## Glycine max GLYMA_17G136100, ATP-dependent Clp protease proteolytic subunit [A0A0R0FC89]

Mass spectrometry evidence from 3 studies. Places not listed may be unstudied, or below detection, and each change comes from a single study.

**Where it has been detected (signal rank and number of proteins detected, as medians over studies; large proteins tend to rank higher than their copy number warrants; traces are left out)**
radicle [#2100 of 3100 (1 study)]
root [#3800 of 5500 (1 study)]
leaf [#4600 of 7200 (1 study)]